Sus scrofa UGT8, 2-hydroxyacylsphingosine 1-beta-galactosyltransferase

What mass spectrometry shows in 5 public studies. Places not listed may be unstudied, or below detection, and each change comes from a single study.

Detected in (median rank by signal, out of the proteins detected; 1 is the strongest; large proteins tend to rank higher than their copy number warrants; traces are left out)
jejunum; rank 1500 of 3500 (1 study)
cecum; rank 2500 of 3500 (1 study)
pancreas; rank 3700 of 6500 (2 studies, 3400 to 3900)
pancreatic ductal organoids; rank 4200 of 8300 (1 study)
caudate nucleus; rank 3500 of 5100 (1 study)